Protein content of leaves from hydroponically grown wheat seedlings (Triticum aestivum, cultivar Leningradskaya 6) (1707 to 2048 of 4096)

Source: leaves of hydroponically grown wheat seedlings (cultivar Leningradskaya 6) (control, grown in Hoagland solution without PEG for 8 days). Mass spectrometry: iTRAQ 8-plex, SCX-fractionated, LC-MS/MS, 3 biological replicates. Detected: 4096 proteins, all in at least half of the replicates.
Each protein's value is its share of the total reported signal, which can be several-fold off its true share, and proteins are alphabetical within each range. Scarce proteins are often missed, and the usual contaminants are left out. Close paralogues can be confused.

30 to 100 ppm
gene,protein
A0A3B5Y2W1,Uncharacterized protein
A0A3B5Y4B7,Uncharacterized protein
A0A3B5Y4D9,Signal recognition particle 54 kDa protein
A0A3B5ZNV9,Carbohydrate kinase FGGY C-terminal domain-containing protein
A0A3B6AYR3,NADH:ubiquinone oxidoreductase 30kDa subunit domain-containing protein
A0A3B6B478,Plant heme peroxidase family profile domain-containing protein
A0A3B6C777,Serine decarboxylase
A0A3B6CE00,Plastid lipid-associated protein/fibrillin conserved domain-containing protein
A0A3B6EG02,Ribulose bisphosphate carboxylase large subunit C-terminal domain-containing protein
A0A3B6EPR7,Dynamin-related protein 3A
A0A3B6GPQ6,Peptidase S59 domain-containing protein
A0A3B6GRW0,Protein SGT1 homolog
A0A3B6IS97,GH18 domain-containing protein
A0A3B6IT41,Thioredoxin domain-containing protein
A0A3B6JG56,cysteine desulfurase
A0A3B6JGV9,K Homology domain-containing protein
A0A3B6JNT1,diaminohydroxyphosphoribosylaminopyrimidine deaminase
A0A3B6LKX1,Phosphoglycerate mutase family protein
A0A3B6LXE8,Photosystem II reaction center Psb28 protein
A0A3B6MPT9,CBS domain-containing protein
A0A3B6NJ65,LsmAD domain-containing protein
A0A3B6NP94,DNA/RNA-binding protein Alba-like domain-containing protein
A0A3B6NWJ4,GDSL esterase/lipase
A0A3B6PG11,Uncharacterized protein
A0A3B6QGC6,Clp ATPase C-terminal domain-containing protein
A0A3B6QIC3,Aminoacyl-transfer RNA synthetases class-II family profile domain-containing protein
A0A3B6QMZ5,Cytosol aminopeptidase domain-containing protein
A0A3B6RAB8,Uncharacterized protein
A0A3B6RG09,Glycine-rich protein
A0A3B6RI87,60S ribosomal protein L32
A0A3B6SFF4,L-ascorbate peroxidase
A0A3B6TS04,GDP-L-fucose synthase
Acc-1,acetyl-CoA carboxylase
ALDH7B1,aldehyde dehydrogenase (NAD(+))
CAMPLR22A2D_LOCUS1074,Superoxide dismutase
CAMPLR22A2D_LOCUS2816,Genome assembly chromosome: II
CAMPLR22A2D_LOCUS2932,Genome assembly chromosome: II
CAMPLR22A2D_LOCUS3139,3-oxoacyl-[acyl-carrier-protein] synthase
CAMPLR22A2D_LOCUS3206,Genome assembly chromosome: II
CAMPLR22A2D_LOCUS4232,Genome assembly chromosome: II
CAMPLR22A2D_LOCUS4361,V-type proton ATPase subunit G
CAMPLR22A2D_LOCUS4422,Genome assembly chromosome: II
CAMPLR22A2D_LOCUS4477,Genome assembly chromosome: II
CAMPLR22A2D_LOCUS530,Prostaglandin E synthase 2
CAMPLR22A2D_LOCUS5726,Peroxidase
Chi,chitinase
Chi-B1,Chalcone-flavonone isomerase family protein
CYN,Cyanate hydratase
DHN14,Dehydrin
EIF4B,Eukaryotic translation initiation factor 4B1
GS2,Glutamine synthetase
H2A-4,Protein H2A.7
Hsp90.3-A1,Heat shock protein 90
LOC100037524,Sucrose-phosphatase
LOC100415848,Purple acid phosphatase
LOC101290619,protein-serine/threonine phosphatase
LOC123041295,Uncharacterized protein
LOC123043433,Lactoylglutathione lyase
LOC123044132,Histone H3
LOC123044204,alanine transaminase
LOC123044937,FAD-binding PCMH-type domain-containing protein
LOC123045017,RRM domain-containing protein
LOC123045261,Enoyl reductase (ER) domain-containing protein
LOC123045564,Histone H2B
LOC123045694,UBX domain-containing protein
LOC123046404,Aspartate/glutamate/uridylate kinase domain-containing protein
LOC123047214,Thioredoxin domain-containing protein
LOC123048571,Serine protease EDA2
LOC123051113,Uncharacterized protein
LOC123051922,Dipeptidylpeptidase IV N-terminal domain-containing protein
LOC123052112,Ribosomal protein L18e/L15P domain-containing protein
LOC123053117,Histone H2B
LOC123053332,Protein kinase domain-containing protein
LOC123054223,Uncharacterized protein
LOC123055375,1-deoxy-D-xylulose-5-phosphate synthase
LOC123056985,Carboxymethylenebutenolidase homolog
LOC123057852,Shikimate kinase
LOC123060457,Uncharacterized protein
LOC123061226,shikimate dehydrogenase (NADP(+))
LOC123061820,Uncharacterized protein
LOC123062027,Malic enzyme
LOC123062076,Casein kinase substrate phosphoprotein PP28 domain-containing protein
LOC123062336,PsbP C-terminal domain-containing protein
LOC123062614,Carbohydrate kinase PfkB domain-containing protein
LOC123062616,S5 DRBM domain-containing protein
LOC123063106,Amidohydrolase-related domain-containing protein
LOC123063260,glutathione transferase
LOC123063396,S-formylglutathione hydrolase
LOC123063624,Phosphotransferase
LOC123069406,Ribulose bisphosphate carboxylase large chain
LOC123072676,NAD-dependent epimerase/dehydratase domain-containing protein
LOC123076977,PB1 domain-containing protein
LOC123076987,Vesicle-fusing ATPase
LOC123077164,Membrane insertase YidC/Oxa/ALB C-terminal domain-containing protein
LOC123077743,SGNH hydrolase-type esterase domain-containing protein
LOC123078913,Peptidyl-tRNA hydrolase
LOC123079159,MIP18 family-like domain-containing protein
LOC123079590,Expansin
LOC123079896,Peroxin-7
LOC123080105,2-C-methyl-D-erythritol 4-phosphate cytidylyltransferase
LOC123080708,Uncharacterized protein
LOC123080787,Fungal lipase-like domain-containing protein
LOC123080952,PUA domain-containing protein
LOC123082522,Uncharacterized protein
LOC123084835,Glutathione reductase
LOC123085083,Uncharacterized protein
LOC123085200,Senescence domain-containing protein
LOC123085272,Clp R domain-containing protein
LOC123085380,50S ribosomal protein L4 chloroplastic
LOC123085627,Aminotransferase class I/classII domain-containing protein
LOC123085736,Mitochondrial import receptor subunit TOM40-1
LOC123086161,Anaphase-promoting complex subunit 4-like WD40 domain-containing protein
LOC123086285,Alanine--tRNA ligase
LOC123086431,HIT domain-containing protein
LOC123086589,DNA/RNA-binding protein Alba-like domain-containing protein
LOC123086820,Semialdehyde dehydrogenase NAD-binding domain-containing protein
LOC123087148,Plastid lipid-associated protein/fibrillin conserved domain-containing protein
LOC123087453,Dipeptidylpeptidase IV N-terminal domain-containing protein
LOC123087562,STI1/HOP DP domain-containing protein
LOC123088268,GST N-terminal domain-containing protein
LOC123090542,FAD/NAD(P)-binding domain-containing protein
LOC123090831,peptidylprolyl isomerase
LOC123090906,Adenylyl cyclase-associated protein
LOC123091195,Protein FAM136A
LOC123091398,Methylthioribose-1-phosphate isomerase
LOC123092225,ABC transporter domain-containing protein
LOC123092398,Aminotransferase class I/classII domain-containing protein
LOC123092522,GST N-terminal domain-containing protein
LOC123092830,Purple acid phosphatase
LOC123093467,cysteine--tRNA ligase
LOC123093574,DUF3598 domain-containing protein
LOC123093679,Fe2OG dioxygenase domain-containing protein
LOC123094559,Dirigent protein
LOC123095605,Chlorophyll(Ide) b reductase NOL chloroplastic
LOC123095612,5-methyltetrahydropteroyltriglutamate--homocysteine S-methyltransferase
LOC123095623,Ferredoxin
LOC123095860,Photosynthetic NDH subunit of lumenal location 2 chloroplastic
LOC123096461,SRP54-type proteins GTP-binding domain-containing protein
LOC123097129,Inositol-1-monophosphatase
LOC123097138,Protein transport protein SEC23
LOC123097662,Uncharacterized protein
LOC123098391,PCI domain-containing protein
LOC123098675,Pseudouridine-5'-phosphate glycosidase
LOC123098973,Uncharacterized protein
LOC123099638,Uncharacterized protein
LOC123102084,MBD6-5AS
LOC123102730,Eukaryotic translation initiation factor 5A
LOC123103121,ADP-ribosylation factor
LOC123103327,Tropinone reductase-like 3
LOC123103401,enoyl-[acyl-carrier-protein] reductase (NADH)
LOC123103511,glucose-6-phosphate 1-epimerase
LOC123103531,Proton pump-interactor 1
LOC123104275,FAS1 domain-containing protein
LOC123104403,Cysteine synthase
LOC123104449,Cell division cycle 5-like protein
LOC123104554,Clp R domain-containing protein
LOC123104670,Cwf15/Cwc15 cell cycle control protein
LOC123104759,Chlorophyllase
LOC123104760,Actin-related protein 4
LOC123105191,Uncharacterized protein
LOC123105562,RRM domain-containing protein
LOC123105597,Peptidyl-prolyl cis-trans isomerase
LOC123105926,50S ribosomal protein L5 chloroplastic
LOC123106012,PCI domain-containing protein
LOC123106695,Bet v I/Major latex protein domain-containing protein
LOC123107037,SHSP domain-containing protein
LOC123107979,glutathione transferase
LOC123110140,Thaumatin-like protein
LOC123110466,Methylcrotonoyl-CoA carboxylase subunit alpha mitochondrial
LOC123110484,Sulfurtransferase
LOC123110694,Rubredoxin-like domain-containing protein
LOC123111290,non-reducing end alpha-L-arabinofuranosidase
LOC123111557,Coatomer subunit zeta
LOC123111652,Sugar phosphate transporter domain-containing protein
LOC123111653,Glucose-1-phosphate adenylyltransferase
LOC123111917,Thioredoxin domain-containing protein
LOC123112241,Alpha/beta hydrolase fold-3 domain-containing protein
LOC123112894,Uncharacterized protein
LOC123113335,Strictosidine synthase conserved region domain-containing protein
LOC123113340,H15 domain-containing protein
LOC123113401,DM2 domain-containing protein
LOC123113469,Uncharacterized protein
LOC123113519,ribose-5-phosphate isomerase
LOC123113860,Chaperonin-like RbcX protein
LOC123114049,Pectin acetylesterase
LOC123115968,Bis(5'-adenosyl)-triphosphatase
LOC123116898,Dehydrin
LOC123117018,chitinase
LOC123119440,Histone H2B
LOC123119513,Rubisco accumulation factor 1 C-terminal domain-containing protein
LOC123119701,Heat shock cognate 70 kDa protein
LOC123119941,Protein FLX-like 3
LOC123120025,Outer envelope pore protein 37 chloroplastic
LOC123120216,Signal recognition particle subunit SRP68
LOC123120699,CBS domain-containing protein
LOC123121237,UBC core domain-containing protein
LOC123121342,Uncharacterized protein
LOC123121487,Dihydrolipoamide acetyltransferase component of pyruvate dehydrogenase complex
LOC123121740,Enoyl reductase (ER) domain-containing protein
LOC123122029,60S ribosomal protein L32
LOC123122059,Ribulose-phosphate 3-epimerase
LOC123122236,ATPase
LOC123122422,DNA/RNA-binding protein Alba-like domain-containing protein
LOC123122890,Alpha-1 4 glucan phosphorylase
LOC123122978,Cytochrome c oxidase subunit 6a mitochondrial
LOC123123417,DNA topoisomerase (ATP-hydrolyzing)
LOC123123862,FRIGIDA-like protein
LOC123124020,SLH domain-containing protein
LOC123124945,Phytocyanin domain-containing protein
LOC123126859,Methyltransferase
LOC123127642,Uncharacterized protein
LOC123127870,Uncharacterized protein
LOC123128149,Imidazole acetol-phosphate transaminase
LOC123130823,Mitochondrial fission 1 protein
LOC123131239,RRM domain-containing protein
LOC123131656,Peptide-N4-(N-acetyl-beta-glucosaminyl)asparagine amidase A
LOC123131785,Chlororespiratory reduction 6
LOC123132276,Diaminopimelate decarboxylase
LOC123132353,Lipoxygenase
LOC123132469,Glucose-6-phosphate 1-dehydrogenase
LOC123132517,4-coumarate--CoA ligase
LOC123132659,Aminotransferase class I/classII domain-containing protein
LOC123135564,Histone H2B
LOC123135847,Uncharacterized protein
LOC123135981,Protein LOW PSII ACCUMULATION 2 chloroplastic
LOC123136727,Fumarylacetoacetase
LOC123137394,Pre-mRNA-splicing factor ISY1
LOC123137455,RRM domain-containing protein
LOC123140028,ABC transporter domain-containing protein
LOC123141787,Hyaluronan/mRNA-binding protein domain-containing protein
LOC123143133,Histone H2A
LOC123143208,NAD(P)-binding domain-containing protein
LOC123143377,Histone deacetylase complex subunit SAP18
LOC123143401,glutamate--tRNA ligase
LOC123143776,Glycosyltransferase
LOC123144119,Fiber protein Fb15
LOC123144269,Glutaredoxin-dependent peroxiredoxin
LOC123144311,Cyclase
LOC123144536,phosphoenolpyruvate carboxylase
LOC123144540,Clp R domain-containing protein
LOC123144709,B-keto acyl reductase
LOC123144876,Adenosine kinase
LOC123145116,Bifunctional inhibitor/plant lipid transfer protein/seed storage helical domain-containing protein
LOC123145687,Mitochondrial phosphate transporter
LOC123146030,Photosystem II 10 kDa polypeptide chloroplastic
LOC123146035,Fe2OG dioxygenase domain-containing protein
LOC123146109,Uncharacterized protein
LOC123146225,Aconitate hydratase
LOC123146264,50S ribosomal protein L9 chloroplastic
LOC123146280,Xyloglucan endotransglucosylase/hydrolase
LOC123147546,RRM domain-containing protein
LOC123147626,adenylate kinase
LOC123147832,Peroxidase
LOC123148246,adenylate kinase
LOC123148978,DUF1995 domain-containing protein
LOC123149482,Lysosomal Pro-X carboxypeptidase
LOC123149599,Secondary thiamine-phosphate synthase enzyme
LOC123149821,Pectate lyase superfamily protein domain-containing protein
LOC123151037,PDZ domain-containing protein
LOC123154897,malate dehydrogenase (NADP(+))
LOC123155954,glutamate-1-semialdehyde 2 1-aminomutase
LOC123156450,Dimeric ubiquitin
LOC123156787,RRM domain-containing protein
LOC123156867,NTF2 domain-containing protein
LOC123156995,Uncharacterized protein
LOC123157039,Fructose-bisphosphate aldolase
LOC123157702,Small nuclear ribonucleoprotein E
LOC123157974,peptidylprolyl isomerase
LOC123159948,Uncharacterized protein
LOC123160238,Glyceraldehyde 3-phosphate dehydrogenase NAD(P) binding domain-containing protein
LOC123160540,Transcription factor CBF/NF-Y/archaeal histone domain-containing protein
LOC123161268,AAA+ ATPase domain-containing protein
LOC123161513,Dirigent protein
LOC123161672,Uncharacterized protein
LOC123162676,Glutaredoxin domain-containing protein
LOC123162930,Protein MEMO1
LOC123164155,RRM domain-containing protein
LOC123164468,Sucrose synthase
LOC123164582,Selenoprotein O
LOC123164616,Uncharacterized protein
LOC123165441,Uncharacterized protein
LOC123165673,Glyceraldehyde 3-phosphate dehydrogenase NAD(P) binding domain-containing protein
LOC123165978,60S ribosomal protein L27
LOC123166424,Cystathionine beta-lyase
LOC123167778,Glucosamine/galactosamine-6-phosphate isomerase domain-containing protein
LOC123167898,NAD-dependent epimerase/dehydratase domain-containing protein
LOC123168332,Uncharacterized protein
LOC123169481,UBC core domain-containing protein
LOC123170004,4-hydroxy-4-methyl-2-oxoglutarate aldolase
LOC123172569,Uncharacterized protein
LOC123180289,Glutamate--cysteine ligase
LOC123180543,Fungal lipase-like domain-containing protein
LOC123180745,ER membrane protein complex subunit 1
LOC123181012,Tyrosine--tRNA ligase
LOC123181828,RRM domain-containing protein
LOC123181936,Dienelactone hydrolase domain-containing protein
LOC123182377,Glycosyltransferase
LOC123182510,Carboxypeptidase
LOC123182646,Globin family profile domain-containing protein
LOC123182760,Hyaluronan/mRNA-binding protein domain-containing protein
LOC123186929,Peptidyl-prolyl cis-trans isomerase
LOC123187065,Stress-response A/B barrel domain-containing protein
LOC123187496,Peroxidase
LOC123187505,Acyl-CoA dehydrogenase IBR3
LOC123187800,leucine--tRNA ligase
LOC123188497,40S ribosomal protein S12
LOC123188555,Uncharacterized protein
LOC123188595,PDZ domain-containing protein
LOC123189023,SAM domain-containing protein
LOC123189323,3-oxoacyl-[acyl-carrier-protein] synthase
LOC123189462,UBX domain-containing protein
LOC123189925,Elongation factor G chloroplastic
LOC123189950,Glutamate dehydrogenase
LOC123190072,HMG box domain-containing protein
LOC123190221,coproporphyrinogen oxidase
LOC123190536,methylmalonate-semialdehyde dehydrogenase (CoA acylating)
LOC123190554,Thioredoxin domain-containing protein
LOC123190713,glutathione transferase
LOC123190888,histidine--tRNA ligase
LOC542826,Phytocyanin domain-containing protein
LOC542961,Glutaredoxin domain-containing protein
LOC543026,RRM domain-containing protein
LOC543072,Beta-glucosidase
LOC543180,Translation elongation factor EF1B beta/delta subunit guanine nucleotide exchange domain-containing protein
LOC543390,Sucrose synthase
LOC543425,STI1/HOP DP domain-containing protein
OPR2,12-oxo-phytodienoic acid reductase 2
P02276,Histone H2A.2.1
pTIF,Putative translation initiation factor
RPL3-B2,Ribosomal protein L3-B2
rpoB,DNA-directed RNA polymerase subunit beta
TaALAD1b,Delta-aminolevulinic acid dehydratase
TaWIN2,
Taxi-IV,Xylanase inhibitor TAXI-IV
TRAES_3BF011700090CFD_c1,Serine/threonine-protein phosphatase
TRAES_3BF023000050CFD_c1,Aspartate aminotransferase
TRAES_3BF036000280CFD_c1,Fungal lipase-like domain-containing protein
TRAES_3BF092600010CFD_c1,Mitochondrial import receptor subunit TOM20
TRAES_3BF154700100CFD_c1,(bread wheat) hypothetical protein
TUBA-1D,Tubulin alpha chain
Wcs19a,Cold acclimation protein WCS19
Wrab17.1,Cold-responsive LEA/RAB-related COR protein